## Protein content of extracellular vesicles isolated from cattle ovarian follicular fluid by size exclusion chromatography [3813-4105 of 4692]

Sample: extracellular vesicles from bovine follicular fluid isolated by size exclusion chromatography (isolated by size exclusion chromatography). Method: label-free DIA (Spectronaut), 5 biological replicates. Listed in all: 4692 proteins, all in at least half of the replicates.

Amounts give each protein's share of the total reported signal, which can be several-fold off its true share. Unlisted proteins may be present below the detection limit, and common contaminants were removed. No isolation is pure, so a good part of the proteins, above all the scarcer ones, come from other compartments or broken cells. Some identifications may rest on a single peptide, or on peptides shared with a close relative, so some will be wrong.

gene name	name	amount (ppm)	found in
SETD3	protein-histidine N-methyltransferase	18	5/5
ARHGAP31	Rho GTPase activating protein 31	18	5/5
SIGMAR1	Sigma non-opioid intracellular receptor 1	18	5/5
DHX40	RNA helicase	18	5/5
STAM2	Signal transducing adaptor molecule 2	18	5/5
IPO13	Importin-13	18	4/5
ARFGAP3	ADP ribosylation factor GTPase activating protein 3	18	5/5
NUCB2	Nucleobindin 2	18	5/5
CIAO1	Probable cytosolic iron-sulfur protein assembly protein CIAO1	18	3/5
NADK2	NAD(+) kinase	18	5/5
ARID2	AT-rich interaction domain 2	18	5/5
PTPRS	protein-tyrosine-phosphatase	18	5/5
HAUS2	HAUS augmin like complex subunit 2	18	4/5
NDUFB10	NADH dehydrogenase [ubiquinone] 1 beta subcomplex subunit 10	18	5/5
PCGF2	Phosphatidylinositol-5-phosphate 4-kinase type 2 beta	18	5/5
DCX	Doublecortin	18	5/5
ARIH1	RBR-type E3 ubiquitin transferase	18	5/5
ENPP4	Ectonucleotide pyrophosphatase/phosphodiesterase 4	18	4/5
CTCF	CCCTC-binding factor	18	5/5
LTA4H	Leukotriene A(4) hydrolase	18	5/5
ACSS1	propionate--CoA ligase	18	4/5
VPS13A	Vacuolar protein sorting 13 homolog A	18	4/5
MAP4K4	Mitogen-activated protein kinase kinase kinase kinase 4	18	5/5
ZC3H7B	Zinc finger CCCH-type containing 7B	18	4/5
LOXL2	Lysyl oxidase like 2	18	5/5
SELENOF	Selenoprotein F	18	5/5
BRIX1	Ribosome biogenesis protein BRX1 homolog	18	5/5
ARHGAP10	Rho GTPase activating protein 10	18	4/5
ALKBH5	RNA demethylase ALKBH5	18	5/5
UHRF2	E3 ubiquitin-protein ligase UHRF	18	4/5
ELMO1	Engulfment and cell motility 1	18	4/5
GDAP2	Ganglioside induced differentiation associated protein 2	18	5/5
FAM189A1	Family with sequence similarity 189 member A1	18	5/5
VRK2	VRK serine/threonine kinase 2	18	5/5
PLEKHO2	Pleckstrin homology domain containing O2	18	5/5
PSMG3	Proteasome assembly chaperone 3	18	5/5
CTTN	Cortactin	18	5/5
USP34	ubiquitinyl hydrolase 1	18	4/5
SMPD1	Sphingomyelin phosphodiesterase	18	5/5
SDHA	Succinate dehydrogenase [ubiquinone] flavoprotein subunit, mitochondrial	17	5/5
PHF6	PHD finger protein 6	17	5/5
FUNDC1	FUN14 domain containing 1	17	4/5
ASL	Argininosuccinate lyase	17	5/5
ANKZF1	Ankyrin repeat and zinc finger peptidyl tRNA hydrolase 1	17	5/5
YY1	YY1 transcription factor	17	5/5
DHDH	Dihydrodiol dehydrogenase	17	4/5
LGALS8	Galectin	17	4/5
NGLY1	Peptide-N(4)-(N-acetyl-beta-glucosaminyl)asparagine amidase	17	4/5
RBM25	RNA binding motif protein 25	17	5/5
MARK1	non-specific serine/threonine protein kinase	17	5/5
SEPTIN10	Septin	17	4/5
CYRIA	Family with sequence similarity 49 member A	17	4/5
WDR82	WD repeat domain 82	17	5/5
ROBO2	Roundabout guidance receptor 2	17	5/5
ATP6AP1	ATPase H+ transporting accessory protein 1	17	5/5
BRAP	BRCA1 associated protein	17	5/5
KIF15	Kinesin family member 15	17	5/5
SPC24	Kinetochore protein Spc24	17	3/5
BLMH	Bleomycin hydrolase	17	4/5
TACR1	Substance-P receptor	17	5/5
RFK	riboflavin kinase	17	4/5
NOP16	Nucleolar protein 16	17	5/5
HK1	hexokinase	17	5/5
ATRX	DNA helicase	17	5/5
MFHAS1	Malignant fibrous histiocytoma amplified sequence 1	17	4/5
ZNFX1	Zinc finger NFX1-type containing 1	17	5/5
HIP1R	Huntingtin interacting protein 1 related	17	4/5
NUP37	Nucleoporin 37	17	4/5
DDX50	RNA helicase	17	4/5
CMTM4	Dynein light intermediate chain	17	5/5
STRIP1	Striatin interacting protein 1	17	5/5
APOA5	Apolipoprotein A5	17	5/5
WNK1	non-specific serine/threonine protein kinase	17	5/5
SUGT1	SGT1 homolog, MIS12 kinetochore complex assembly cochaperone	17	5/5
RRAGD	Ras-related GTP-binding protein	17	4/5
POLI	DNA polymerase iota	17	3/5
SMO	Protein smoothened	17	3/5
AKAP10	A-kinase anchoring protein 10	17	4/5
PAQR3	Progestin and adipoQ receptor family member 3	17	5/5
DACH1	Dachshund family transcription factor 1	17	5/5
C29H11orf68	Chromosome 29 C11orf68 homolog	17	4/5
HORMAD1	Cathepsin S	17	5/5
ARFGAP2	ADP ribosylation factor GTPase activating protein 2	17	5/5
ZZEF1	Zinc finger ZZ-type and EF-hand domain containing 1	17	5/5
ASRGL1	Isoaspartyl peptidase/L-asparaginase	17	5/5
CZIB	CXXC motif containing zinc binding protein	17	5/5
UBAP2	Ubiquitin associated protein 2	17	3/5
HSD17B4	Hydroxysteroid 17-beta dehydrogenase 4	17	5/5
PDLIM3	PDZ and LIM domain 3	17	4/5
L3HYPDH	trans-L-3-hydroxyproline dehydratase	17	5/5
TRIP11	Thyroid hormone receptor interactor 11	17	5/5
BOP1	Ribosome biogenesis protein BOP1	17	5/5
TBC1D5	TBC1 domain family member 5	17	5/5
PSMB10	Proteasome subunit beta	17	5/5
DNAJC10	DnaJ homolog subfamily C member 10	17	5/5
POLB	DNA polymerase	17	5/5
LRRFIP1	LRR binding FLII interacting protein 1	17	3/5
CMPK1	UMP-CMP kinase	17	4/5
YTHDF3	YTH domain-containing family protein	17	5/5
ACAT1	Acetyl-CoA acetyltransferase 1	17	5/5
CUTC	Copper homeostasis protein cutC homolog	17	5/5
SMC6	Structural maintenance of chromosomes 6	17	4/5
HECTD1	E3 ubiquitin-protein ligase	17	5/5
IMP4	IMP U3 small nucleolar ribonucleoprotein 4	17	3/5
CALD1	Caldesmon 1	17	4/5
LMBRD1	LMBR1 domain containing 1	17	5/5
PPP1R9A	Protein phosphatase 1 regulatory subunit 9A	17	5/5
CHD8	Chromodomain-helicase-DNA-binding protein 8	17	5/5
CTDSPL	protein-serine/threonine phosphatase	17	4/5
RPS6KB2	Ribosomal protein S6 kinase B2	17	3/5
MEN1	Menin	17	5/5
ITGA1	Integrin subunit alpha 1	17	5/5
TDRD3	Tudor domain-containing protein 3	17	5/5
NBEA	Neurobeachin	17	5/5
IK	IK cytokine	17	5/5
ATG13	Autophagy-related protein 13	17	5/5
LSM14A	LSM14A mRNA processing body assembly factor	16	5/5
SLC38A2	Solute carrier family 38 member 2	16	5/5
NELFE	Negative elongation factor E	16	5/5
GRIPAP1	GRIP1 associated protein 1	16	4/5
PTPRK	protein-tyrosine-phosphatase	16	5/5
NPR3	Natriuretic peptide receptor 3	16	5/5
DPP8	Dipeptidyl peptidase 8	16	4/5
RAB11FIP1	RAB11 family interacting protein 1	16	5/5
TXLNG	Taxilin gamma	16	4/5
CD55	CD55 molecule (Cromer blood group)	16	4/5
FURIN	Furin, paired basic amino acid cleaving enzyme	16	3/5
IDH3B	Isocitrate dehydrogenase	16	5/5
OSBPL6	Oxysterol-binding protein	16	5/5
PIK3AP1	Phosphoinositide-3-kinase adaptor protein 1	16	5/5
PPP1R8	Protein phosphatase 1 regulatory subunit 8	16	5/5
IFT172	Intraflagellar transport 172	16	5/5
TBC1D13	TBC1 domain family member 13	16	4/5
ATXN2	Ataxin 2	16	5/5
ICAM1	Intercellular adhesion molecule 1	16	5/5
GATAD2B	GATA zinc finger domain containing 2B	16	5/5
ST6GAL1	ST6 beta-galactoside alpha-2,6-sialyltransferase 1	16	5/5
SMARCC1	SWI/SNF related, matrix associated, actin dependent regulator of chromatin subfamily c member 1	16	3/5
NISCH	Nischarin	16	4/5
CHAMP1	Chromosome alignment maintaining phosphoprotein 1	16	5/5
SIK2	non-specific serine/threonine protein kinase	16	5/5
NOL9	Nucleolar protein 9	16	5/5
GOLGA4	Golgin A4	16	5/5
DHX38	RNA helicase	16	5/5
PPP3CC	Serine/threonine-protein phosphatase	16	3/5
ABL2	Tyrosine-protein kinase	16	5/5
USP24	ubiquitinyl hydrolase 1	16	5/5
EPN1	Epsin 1	16	5/5
CGGBP1	CGG triplet repeat binding protein 1	16	5/5
ADCY9	Adenylate cyclase 9	16	5/5
NOLC1	Nucleolar and coiled-body phosphoprotein 1	16	5/5
NEU1	exo-alpha-sialidase	16	5/5
TPX2	TPX2 microtubule nucleation factor	16	5/5
TRMT1	tRNA methyltransferase 1	16	5/5
TRADD	Tumor necrosis factor receptor type 1-associated DEATH domain protein	16	5/5
ECHS1	Enoyl-CoA hydratase, short chain 1	16	5/5
KIF11	Kinesin family member 11	16	4/5
DPF2	Double PHD fingers 2	16	5/5
GAB1	GRB2 associated binding protein 1	16	4/5
EFHD2	EF-hand domain family member D2	16	3/5
RCOR3	REST corepressor 3	16	5/5
CAB39L	Calcium binding protein 39 like	16	5/5
DNMT1	DNA (cytosine-5)-methyltransferase	16	5/5
ZNF687	Zinc finger protein 687	16	5/5
SPART	Spartin	16	5/5
BBS1	Bardet-Biedl syndrome 1	16	3/5
ANAPC2	Anaphase-promoting complex subunit 2	16	5/5
MYO10	Myosin X	16	5/5
CORO1C	Coronin	16	4/5
ANGEL1	Angel homolog 1	16	5/5
ZKSCAN1	Zinc finger with KRAB and SCAN domains 1	16	5/5
LOC113902374	Phospholipid-transporting ATPase	16	5/5
PDZK1	Ring finger protein 115	16	5/5
THBS4	Thrombospondin 4	16	3/5
A0A4W2H7P8	Nucleosome assembly protein 1 like 1	16	5/5
TRPT1	2'-phosphotransferase	16	3/5
SOAT1	O-acyltransferase	16	5/5
JMJD6	Jumonji domain containing 6, arginine demethylase and lysine hydroxylase	16	5/5
A0A4W2D7E9	Ragulator complex protein LAMTOR5	16	5/5
EPS15	Epidermal growth factor receptor pathway substrate 15	16	5/5
ASB9	Ankyrin repeat and SOCS box containing 9	15	5/5
AP5Z1	Adaptor related protein complex 5 subunit zeta 1	15	5/5
RUFY3	RUN and FYVE domain containing 3	15	5/5
HTATSF1	HIV-1 Tat specific factor 1	15	5/5
POLR3D	RNA polymerase III subunit D	15	5/5
PPM1G	Protein phosphatase, Mg2+/Mn2+ dependent 1G	15	5/5
SLC9A6	Sodium/hydrogen exchanger	15	5/5
MFAP1	Microfibril associated protein 1	15	3/5
AP5B1	Adaptor related protein complex 5 subunit beta 1	15	3/5
C1GALT1	Glycoprotein-N-acetylgalactosamine 3-beta-galactosyltransferase 1	15	5/5
SHF	Src homology 2 domain containing F	15	4/5
CRMP1	Collapsin response mediator protein 1	15	4/5
YLPM1	YLP motif containing 1	15	5/5
BAG3	BCL2 associated athanogene 3	15	5/5
SLC30A6	Solute carrier family 30 member 6	15	3/5
GPKOW	G-patch domain and KOW motifs-containing protein	15	5/5
HID1	HID1 domain containing	15	3/5
JSRP1	Junctional sarcoplasmic reticulum protein 1	15	5/5
HECTD4	HECT domain E3 ubiquitin protein ligase 4	15	5/5
PHLPP2	PH domain and leucine rich repeat protein phosphatase 2	15	3/5
SMAD4	Mothers against decapentaplegic homolog	15	5/5
CAMKK2	Calcium/calmodulin dependent protein kinase kinase 2	15	5/5
SLC30A5	Zinc transporter	15	5/5
HDAC3	Histone deacetylase 3	15	3/5
TNFAIP8L3	TNF alpha induced protein 8 like 3	15	4/5
MAP3K2	Mitogen-activated protein kinase kinase kinase 2	15	4/5
FBXL18	F-box and leucine rich repeat protein 18	15	3/5
RNF123	Ring finger protein 123	15	5/5
SMARCD2	SWI/SNF related, matrix associated, actin dependent regulator of chromatin, subfamily d, member 2	15	5/5
MED25	Mediator of RNA polymerase II transcription subunit 25	15	5/5
CEP41	Centrosomal protein 41	15	5/5
S100A16	Protein S100	15	5/5
MLH1	MutL homolog 1	15	4/5
RPP30	Ribonuclease P/MRP subunit p30	15	5/5
ADAR	Adenosine deaminase RNA specific	15	5/5
PPP6R2	Protein phosphatase 6 regulatory subunit 2	15	4/5
ZC3H15	Zinc finger CCCH domain-containing protein 15	15	4/5
NBEAL1	Neurobeachin like 1	15	5/5
PRKAB2	Flavin containing dimethylaniline monoxygenase 5	15	5/5
TGFBR1	receptor protein serine/threonine kinase	15	5/5
PDAP1	PDGFA associated protein 1	15	5/5
ARVCF	ARVCF delta catenin family member	15	5/5
CFD	Complement factor D	15	5/5
PEX5	Peroxisomal biogenesis factor 5	15	3/5
ARHGAP12	Rho GTPase activating protein 12	15	5/5
DIP2A	Disco interacting protein 2 homolog A	15	5/5
EBNA1BP2	EBNA1 binding protein 2	15	5/5
C22H3orf18	Chromosome 22 C3orf18 homolog	15	5/5
LECT2	Leukocyte cell derived chemotaxin 2	15	3/5
NDE1	NudE neurodevelopment protein 1	15	3/5
LAMA2	Laminin subunit alpha 2	15	3/5
RPRD2	Regulation of nuclear pre-mRNA domain containing 2	15	5/5
OS9	Endoplasmic reticulum lectin	15	5/5
TANGO6	Transport and golgi organization 6 homolog	15	5/5
SMC5	Structural maintenance of chromosomes protein 5	15	4/5
MED23	Mediator of RNA polymerase II transcription subunit 23	15	5/5
KIF14	Kinesin family member 14	15	5/5
UPF2	UPF2 regulator of nonsense mediated mRNA decay	15	5/5
SLC49A3	ATP synthase subunit e, mitochondrial	15	3/5
CTSW	Cathepsin W	15	4/5
LOC113887264	Melanoma-associated antigen D4	15	5/5
STEEP1	STING ER exit protein	15	4/5
OSBPL8	Oxysterol-binding protein	15	4/5
TSN	Translin	15	5/5
TRIM47	Tripartite motif containing 47	14	5/5
STRBP	Spermatid perinuclear RNA-binding protein	14	5/5
SELENOS	Selenoprotein S	14	5/5
DIP2C	Disco interacting protein 2 homolog C	14	4/5
CHORDC1	Cysteine and histidine-rich domain-containing protein 1	14	5/5
HPS6	Hermansky-Pudlak syndrome 6 protein homolog	14	5/5
RNF114	RING-type E3 ubiquitin transferase	14	3/5
NFIC	Nuclear factor 1	14	5/5
TRNT1	tRNA nucleotidyl transferase 1	14	5/5
AKR1B10	Aldo-keto reductase family 1 member B10	14	5/5
GALK2	Galactokinase 2	14	3/5
ALAD	Delta-aminolevulinic acid dehydratase	14	5/5
PLAUR	Plasminogen activator, urokinase receptor	14	4/5
NDUFA13	GATA zinc finger domain containing 2A	14	5/5
CAND2	Cullin associated and neddylation dissociated 2 (putative)	14	3/5
USP35	Ubiquitin specific peptidase 35	14	5/5
NOBOX	Thiamine pyrophosphokinase	14	5/5
CEP295	Centrosomal protein 295	14	4/5
MINK1	Misshapen like kinase 1	14	5/5
SNX8	Sorting nexin 8	14	5/5
COP1	COP1 E3 ubiquitin ligase	14	5/5
RFX5	Regulatory factor X5	14	5/5
BCR	BCR activator of RhoGEF and GTPase	14	5/5
PIGT	Phosphatidylinositol glycan anchor biosynthesis class T	14	5/5
UBA7	Ubiquitin like modifier activating enzyme 7	14	4/5
DIAPH1	Diaphanous related formin 1	14	5/5
SNRPA	U1 small nuclear ribonucleoprotein A	14	5/5
NOTUM	Notum, palmitoleoyl-protein carboxylesterase	14	3/5
SLC38A10	Solute carrier family 38 member 10	14	5/5
PITPNB	Phosphatidylinositol transfer protein beta	14	5/5
RAC2	Rac family small GTPase 2	14	4/5
RNF25	Ring finger protein 25	14	4/5
NQO1	NAD(P)H quinone dehydrogenase 1	14	5/5
TRIM26	Tripartite motif-containing protein 26	14	5/5
PPIE	Peptidyl-prolyl cis-trans isomerase	14	3/5
GNPDA1	Glucosamine-6-phosphate isomerase	14	5/5
A0A4W2GDA2	Envelope protein syncytin-rum1	14	5/5
RELCH	RAB11 binding and LisH domain, coiled-coil and HEAT repeat containing	14	5/5
SLC35B3	Solute carrier family 35 member B3	14	3/5
CEP170	Centrosomal protein 170	14	5/5
GMFG	Glia maturation factor	14	5/5
LAMC3	Laminin subunit gamma 3	14	4/5
WDFY3	WD repeat and FYVE domain containing 3	14	5/5
A0A4W2HAZ6	Sushi domain-containing protein	14	4/5
XRN1	5'-3' exoribonuclease 1	14	5/5
TBL1XR1	Transducin beta like 1 X-linked receptor 1	14	5/5
TAOK1	TAO kinase 1	14	5/5
NUP155	Nucleoporin 155	14	5/5
TSC1	TSC complex subunit 1	14	5/5